Torsin-1A-interacting protein 1 (TOR1AIP1) in Homo sapiens (entries 1 to 283 of 1135)

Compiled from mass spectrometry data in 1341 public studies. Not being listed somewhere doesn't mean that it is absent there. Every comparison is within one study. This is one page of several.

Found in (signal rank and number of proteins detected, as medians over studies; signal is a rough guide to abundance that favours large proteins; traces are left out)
- CHME3 cells: #170 of 3800 (1 study)
- CD8+ CAR-T cells: #250 of 6400 (1 study)
- OCI-AML2 cells: #410 of 6100 (1 study)
- monocytes: #280 of 2800 (3 studies, 280 to 400)
- MD55A3 cells: #470 of 7700 (1 study)
- AML blasts: #410 of 5800 (2 studies, 280 to 550)
- acute myeloid leukemia cells: #360 of 4300 (1 study)
- pancreatic cancer cells: #430 of 6300 (3 studies, 390 to 1100)
- intestinal organoid monolayers (Homo sapiens with microbial community): #470 of 6300 (1 study)
- proximal tubular epithelial cells: #470 of 6400 (1 study)
- blood neutrophils: #360 of 3500 (10 studies, middle half 250 to 450)
- CHP-212 cells: #270 of 1900 (1 study)
- CD4+ T cells: #450 of 5200 (4 studies, 380 to 630)
- peripheral blood AML blasts: #470 of 5500 (1 study)
- N/TERT-1 keratinocytes: #530 of 6900 (1 study)
- BPH1 cells: #250 of 1600 (1 study)
- THP-1 macrophages (Homo sapiens with Vaccinia virus): #550 of 7200 (1 study)
- NB1 cells: #590 of 8300 (2 studies, 350 to 830)
- OCI-AML5 cells: #500 of 5900 (1 study)
- MM6 cells: #520 of 5900 (1 study)
- bone marrow: #430 of 3800 (2 studies, 340 to 530)
- CD4+ CAR-T cells: #510 of 5100 (1 study)
- kidney endothelial cells: #660 of 8500 (1 study)
- dermal microvascular endothelial cells: #590 of 6700 (2 studies, 460 to 720)
- spleen: #410 of 3200 (1 study)
- 1411H cells: #330 of 2100 (1 study)
- lung endothelial cells: #670 of 8500 (1 study)
- vertebra: #550 of 5700 (1 study)
- SKM-1 cells: #560 of 6000 (1 study)
- AML cells: #560 of 5800 (4 studies, 360 to 1200)
- kidney tubular epithelial cells: #700 of 9200 (1 study)
- peripheral blood mononuclear cells: #570 of 5900 (5 studies, 380 to 1200)
- bile duct: #500 of 4600 (1 study)
- brain endothelial cells: #690 of 8500 (1 study)
- iPSC-derived endothelial cells: #610 of 6700 (1 study)
- Mono-Mac-6 cells: #590 of 6000 (1 study)
- cardiac endothelial cells: #700 of 8400 (1 study)
- blood outgrowth endothelial cells: #700 of 8300 (1 study)
- mammary xenograft tumor (Homo sapiens with Mus musculus): #690 of 8100 (1 study)
- liver endothelial cells: #700 of 8400 (1 study)
- Hep3B2.1-7 cells: #620 of 6600 (1 study)
- Flp-In T-REx 293 cells: #710 of 8300 (1 study)
- ovarian clear cell carcinoma cells: #610 of 6100 (1 study)
- PSN1 cells: #740 of 8900 (1 study)
- endothelial colony forming cells: #710 of 8300 (1 study)
- ML-2 cells: #600 of 5800 (1 study)
- bronchoalveolar lavage fluid: #540 of 4600 (1 study)
- BT40 cells: #550 of 4600 (1 study)
- monocytes (Homo sapiens with Zika virus): #430 of 2800 (1 study)
- sputum: #410 of 2600 (1 study)
- Calu-3 cells: #710 of 7400 (2 studies, 700 to 710)
- MCF7 and T47D cells: #710 of 7400 (1 study)
- KM12L4a cells: #630 of 5600 (1 study)
- pancreatic neuroendocrine neoplasm: #700 of 7000 (1 study)
- retinal pigment epithelium: #710 of 7100 (1 study)
- hepatic stellate cells: #680 of 6400 (1 study)
- LGG275 astrocytoma cells: #620 of 5300 (1 study)
- valve interstitial cells: #740 of 7600 (1 study)
- LM2 cells: #730 of 7400 (1 study)
- B cells: #460 of 2900 (3 studies, 260 to 860)
- THP-1 cells (Homo sapiens with Semliki Forest virus): #610 of 4900 (1 study)
- cultured breast cell line: #720 of 6900 (1 study)
- peripheral blood leukemia cells: #650 of 5600 (3 studies, 490 to 730)
- HLE-B3 cells: #600 of 4600 (1 study)
- CD3+ T cells: #490 of 3100 (1 study)
- neutrophils: #470 of 2900 (5 studies, 210 to 700)
- low-density neutrophils: #500 of 3200 (1 study)
- KM12 cells: #660 of 5500 (2 studies, 550 to 760)
- SK-MEL-28 cells: #750 of 7000 (2 studies, 720 to 780)
- BeWo b30 cells: #570 of 4000 (1 study)
- mesangial cells: #740 of 6800 (1 study)
- memory T cells: #670 of 5500 (1 study)
- RH36 cells: #590 of 4300 (1 study)
- intermediate monocytes: #580 of 4100 (1 study)
- induced hepatocytes: #700 of 5900 (1 study)
- NCI-H929 cells: #840 of 8500 (1 study)
- pericytes (Homo sapiens with Severe acute respiratory syndrome coronavirus 2): #750 of 6500 (1 study)
- SNU-C5 cells (Homo sapiens with Escherichia coli): #890 of 9100 (1 study)
- embryoid bodies: #800 of 7200 (1 study)
- prostate cancer cells: #860 of 8400 (2 studies, 660 to 1000)
- testis: #590 of 3900 (2 studies, 290 to 880)
- hCMEC/D3 cells: #700 of 5500 (2 studies, 630 to 760)
- leukemic stem/progenitor cells: #840 of 7800 (1 study)
- MV4-11 cells: #780 of 6700 (5 studies, 700 to 1200)
- WM-266-4 cells: #470 of 2500 (1 study)
- pelvis: #700 of 5400 (1 study)
- CD4+CCR6+ T cells: #670 of 5000 (1 study)
- craniopharyngioma: #570 of 3600 (1 study)
- pelvis bone marrow: #720 of 5500 (1 study)
- CD34+ hematopoietic stem/progenitor cells: #820 of 7000 (1 study)
- UPMM2 cells: #540 of 3000 (1 study)
- RD cells (Homo sapiens with Enterovirus A71): #500 of 2600 (1 study)
- skin tumor: #790 of 6500 (1 study)
- astrocytes (Homo sapiens with Human immunodeficiency virus 1 with Severe acute respiratory syndrome coronavirus 2): #740 of 5600 (1 study)
- peripheral blood leukocytes: #630 of 4100 (1 study)
- SNU-C5 cells: #880 of 8000 (1 study)
- D283 Med cells: #980 of 9600 (1 study)
- oral squamous cell carcinoma: #680 of 4600 (1 study)
- SW1710 cells: #510 of 2500 (1 study)
- astrocytes (Homo sapiens with Severe acute respiratory syndrome coronavirus 2): #760 of 5600 (1 study)
- tumor: #800 of 6200 (1 study)
- Calu-3 cells (Homo sapiens with Severe acute respiratory syndrome coronavirus 2): #870 of 7400 (4 studies, 750 to 1200)
- MOLM-13 cells: #780 of 5800 (3 studies, 620 to 1900)
- ABC-1 cells: #590 of 3300 (1 study)
- VM-Cub-1 cells: #500 of 2400 (1 study)
- regulatory T cells: #570 of 3100 (1 study)
- DU145 cells: #800 of 6200 (2 studies, 580 to 1000)
- aortic endothelial cells: #800 of 6100 (2 studies, 660 to 940)
- cartilage chondrocytes: #570 of 3100 (1 study)
- HMy2.C1R cells: #910 of 7700 (1 study)
- cholangiocytes: #890 of 7500 (1 study)
- THP-1 cells (Homo sapiens with Mycobacterium marinum): #570 of 3100 (1 study)
- T-ALL cells: #900 of 7500 (1 study)
- RCC4 cells: #830 of 6300 (1 study)
- OV231 cells: #880 of 7200 (1 study)
- 1321N1 cells: #1100 of 11000 (1 study)
- RD cells: #920 of 7700 (2 studies, 540 to 1300)
- SIG-M5 cells: #800 of 5800 (1 study)
- MRC-5 cells (Homo sapiens with Simian adenovirus Y25 with Severe acute respiratory syndrome coronavirus 2): #800 of 5900 (1 study)
- cultured adipocytes: #810 of 6000 (1 study)
- pericytes (Homo sapiens with Human immunodeficiency virus 1 with Severe acute respiratory syndrome coronavirus 2): #850 of 6500 (1 study)
- synovial membrane: #880 of 7000 (1 study)
- LM3 cells: #770 of 5300 (1 study)
- RKO cells: #790 of 5600 (8 studies, middle half 690 to 1100)
- DKFZ-BT66 cells: #800 of 5700 (1 study)
- luminal progenitor cells: #810 of 5800 (1 study)
- MRC-5 cells: #640 of 3600 (2 studies, 530 to 750)
- HSMM-C3 cells: #680 of 4100 (1 study)
- CD8+ T cells: #520 of 2400 (4 studies, 280 to 1000)
- gastric cancer cell lines: #930 of 7500 (1 study)
- THP-1 macrophages: #680 of 4000 (10 studies, middle half 590 to 890)
- OE33 cells: #790 of 5500 (1 study)
- EOL-1 cells: #820 of 5900 (1 study)
- placenta barrier model: #910 of 7000 (1 study)
- HaCaT cells (Homo sapiens with Human alphaherpesvirus 1): #830 of 5800 (1 study)
- TT cells: #980 of 8100 (1 study)
- naive T cells: #800 of 5400 (1 study)
- iPSC-derived astrocytes: #900 of 6800 (4 studies, 620 to 1100)
- WM239A cells: #930 of 7200 (1 study)
- SCC13 cells: #730 of 4400 (1 study)
- OECM-1 cells: #900 of 6700 (1 study)
- HBLAK cells: #540 of 2400 (1 study)
- iPSC-derived cardioids: #750 of 4600 (1 study)
- PLB-985 cells: #860 of 5900 (1 study)
- LX-2 cells: #950 of 7300 (2 studies, 840 to 1100)
- chronic lymphocytic leukemia cells: #690 of 3800 (3 studies, 230 to 1500)
- KG-1a cells: #860 of 6000 (1 study)
- HEK293A cells: #740 of 4400 (1 study)
- iris: #590 of 2800 (1 study)
- skin-derived mast cells: #720 of 4100 (1 study)
- vertebra bone marrow: #830 of 5400 (1 study)
- iPSC-derived microglia: #910 of 6500 (3 studies, 640 to 1500)
- organotypic epidermis: #930 of 6700 (1 study)
- KBM-7 cells: #990 of 7500 (1 study)
- fibroblasts (Homo sapiens with Human betaherpesvirus 5): #940 of 6900 (1 study)
- LS174T cells: #880 of 6000 (1 study)
- SU.86.86 cells: #1000 of 7900 (1 study)
- MFM223 and MDA-MB-231 cells: #960 of 6900 (1 study)
- myospheres: #580 of 2500 (1 study)
- MelJuSo cells: #820 of 5000 (2 studies, 720 to 930)
- SK-N-SH cells (Homo sapiens with Severe acute respiratory syndrome coronavirus 2): #790 of 4600 (1 study)
- white blood cells: #540 of 2100 (2 studies, 210 to 860)
- mature monocyte-derived dendritic cells: #720 of 3800 (1 study)
- TIG-3 cells: #960 of 6700 (1 study)
- ME-1 cells: #900 of 5800 (1 study)
- 3D bone model: #690 of 3300 (1 study)
- Panc-1 cells: #960 of 6600 (5 studies, 90 to 1200)
- THP-1 cells: #790 of 4400 (19 studies, middle half 570 to 1300)
- conventional CD4+ T cells: #650 of 3000 (1 study)
- bronchial epithelial cells (Homo sapiens with Severe acute respiratory syndrome-related coronavirus): #880 of 5400 (1 study)
- bronchial epithelial cells (Homo sapiens with Severe acute respiratory syndrome coronavirus 2): #870 of 5400 (1 study)
- gastric tumor tissue: #460 of 1500 (1 study)
- RPMI-8226 cells: #840 of 4900 (3 studies, 740 to 1200)
- ARPE-19 cells: #970 of 6600 (2 studies, 560 to 1400)
- 451Lu cells: #760 of 4000 (1 study)
- iPSC-derived neural cells: #1100 of 8300 (1 study)
- SU-DIPGXIII cells: #620 of 2600 (1 study)
- ERα-CALUX cells: #830 of 4700 (1 study)
- PL-21 cells: #920 of 5700 (1 study)
- brain microvascular endothelial cells: #850 of 4900 (5 studies, 730 to 1000)
- bladder cancer cell lines: #850 of 4900 (1 study)
- urothelial tumoroids: #760 of 3800 (1 study)
- JHOC-5 cells: #1000 of 6900 (2 studies, 640 to 1400)
- DKFZ-BT40 cells: #920 of 5600 (1 study)
- VL-17A cells: #960 of 6100 (1 study)
- LPS141 cells: #1000 of 6600 (1 study)
- HFF-1 cells (Homo sapiens with Human betaherpesvirus 5): #890 of 5100 (1 study)
- BT-549 cells: #1000 of 7000 (3 studies, 950 to 1800)
- WI-38 cells: #630 of 2500 (1 study)
- SF188 cells: #660 of 2800 (1 study)
- naive B cells: #720 of 3300 (2 studies, 450 to 1000)
- umbilical cord blood: #590 of 2200 (1 study)
- A2780 cells: #1100 of 7300 (3 studies, 1000 to 1400)
- A549 cells (Homo sapiens with Influenza A virus): #1100 of 7100 (4 studies, 920 to 2300)
- DAOY cells: #980 of 5900 (2 studies, 930 to 1000)
- lentoid bodies: #1200 of 8700 (1 study)
- pancreatic tumor epithelium: #730 of 3200 (1 study)
- OCI-AML3 cells: #850 of 4300 (3 studies, 530 to 1500)
- EBC-1 cells: #920 of 5000 (2 studies, 370 to 1500)
- osteoblasts: #1100 of 7100 (1 study)
- A549-hACE2 cells (Homo sapiens with Severe acute respiratory syndrome coronavirus 2): #1100 of 6700 (1 study)
- SaOS-2 cells: #1100 of 7000 (1 study)
- CD34+ bone marrow cells: #840 of 4100 (1 study)
- T cells: #810 of 3700 (7 studies, 300 to 1300)
- thyroid gland: #830 of 4000 (3 studies, 730 to 920)
- CuFi-5 cells: #800 of 3700 (1 study)
- HUVEC-CS cells: #1000 of 5900 (1 study)
- urothelial tumor cells: #810 of 3700 (1 study)
- adipose tissue mast cells: #720 of 3000 (1 study)
- mobilized peripheral blood CD34+ cells: #1200 of 8300 (1 study)
- bone marrow plasma cells: #940 of 4900 (2 studies, 910 to 960)
- AC16 cells: #1100 of 6500 (2 studies, 720 to 1400)
- NCI-H838 cells: #750 of 3100 (1 study)
- A549-hACE2 cells: #1100 of 6700 (1 study)
- NT2 cells: #1100 of 6100 (2 studies, 810 to 1300)
- iPSC-derived macrophages: #910 of 4500 (4 studies, 850 to 1100)
- limbal epithelial stem cells: #870 of 4100 (1 study)
- hTERT-BJ-5ta fibroblasts: #650 of 2300 (1 study)
- monocyte-derived mature dendritic cells: #850 of 3900 (1 study)
- JJN-3 cells: #1300 of 8400 (1 study)
- KM12SM cells: #1100 of 6700 (1 study)
- SK-N-BE(2) cells: #1100 of 6600 (2 studies, 1000 to 1200)
- Huh7 cells (Homo sapiens with MERS coronavirus): #1100 of 6900 (1 study)
- MEL202 R625G-DEG cells: #1200 of 7900 (1 study)
- HK-2 cells (Homo sapiens with Severe acute respiratory syndrome coronavirus 2): #900 of 4300 (1 study)
- HUVEC: #1100 of 6000 (7 studies, 710 to 1300)
- pericytes: #1100 of 6500 (1 study)
- LN-229 cells: #740 of 2900 (1 study)
- pleura: #1000 of 5500 (1 study)
- SKOV3-IP1 cells: #1100 of 6300 (1 study)
- KYSE-270 cells: #1300 of 8300 (1 study)
- ovarian carcinoma: #930 of 4400 (1 study)
- HMC3 cells: #1300 of 8100 (2 studies, 430 to 2100)
- Huh7 cells: #1200 of 7300 (10 studies, middle half 980 to 1400)
- NALM-6 cells: #1300 of 8100 (1 study)
- bone marrow mesenchymal stromal cells: #980 of 4800 (2 studies, 850 to 1100)
- MCF7-TR cells: #500 of 1300 (1 study)
- KG-1 cells: #1100 of 6000 (1 study)
- H4 cells: #1000 of 5100 (1 study)
- HL-60 cells: #960 of 4600 (6 studies, 620 to 2500)
- OKF6/TERT1 cells: #910 of 4100 (1 study)
- SW1990 cells: #1200 of 7000 (1 study)
- mature monocyte-derived dendritic cells (Homo sapiens with human herpesvirus 2): #880 of 3800 (1 study)
- cardiac fibroblasts: #810 of 3200 (2 studies, 670 to 940)
- MUTZ-3 cells: #920 of 4200 (1 study)
- muscle-tendon tissue: #780 of 3000 (1 study)
- SGBS preadipocytes: #730 of 2600 (1 study)
- liver spheroids: #1100 of 5900 (1 study)
- A549 cells (Homo sapiens with Simian adenovirus Y25 with Severe acute respiratory syndrome coronavirus 2): #1100 of 6400 (1 study)
- temporal artery: #930 of 4200 (1 study)
- UPMM3 cells: #810 of 3200 (1 study)
- skin mast cells: #780 of 2900 (1 study)
- giant cell tumor of bone cells: #1200 of 7000 (1 study)
- mature monocyte-derived dendritic cells (Homo sapiens with human herpesvirus 1): #880 of 3800 (1 study)
- MDA-MB-435 cells: #650 of 2000 (1 study)
- breast tumor: #880 of 3700 (8 studies, middle half 740 to 1100)
- induced regulatory T cells: #850 of 3500 (1 study)
- UPMD2 cells: #810 of 3200 (1 study)
- A375 cells: #1100 of 5800 (13 studies, middle half 980 to 1200)
- SNU-423 cells: #1200 of 6600 (1 study)
- hTERT RPE-1 cells: #1200 of 7100 (3 studies, 610 to 2100)
- internal thoracic artery endothelial cells: #800 of 3000 (1 study)
- monocyte-derived dendritic cells: #670 of 2100 (1 study)
- ovarian tumor: #1200 of 7300 (3 studies, 1100 to 1300)
- AGS cells: #1100 of 5300 (3 studies)
- A549 cells: #1200 of 6300 (28 studies, middle half 970 to 1300)
- LP-1 cells: #1300 of 8100 (1 study)
- thymus: #810 of 3100 (1 study)
- fibroblasts (Homo sapiens with human cytomegalovirus): #1200 of 6600 (1 study)
- 1BR3-hTERT cells: #1300 of 7400 (1 study)
- monocyte-derived mature dendritic cells (Homo sapiens with Human alphaherpesvirus 1): #920 of 3900 (1 study)
- A549 cells (Homo sapiens with Human adenovirus C serotype 5): #1100 of 5600 (1 study)
- A375R cells: #1100 of 5600 (1 study)
- iPSC-derived astrocytes (Homo sapiens with JC polyomavirus): #1300 of 7600 (1 study)
- medulloblastoma tumor: #1300 of 8300 (1 study)
- coronary artery smooth muscle cells: #890 of 3600 (2 studies, 880 to 890)
- SK-MEL-2 cells: #1200 of 6600 (1 study)
- thoracic aorta: #1200 of 6800 (1 study)
- cultured cancer cells: #1400 of 8300 (1 study)
- articular chondrocytes: #1300 of 7200 (1 study)
- SUM159PT cells: #1100 of 5600 (6 studies, 680 to 2300)
- BE(2)-C cells: #1300 of 7400 (1 study)
- dermis: #750 of 2500 (2 studies, 460 to 1000)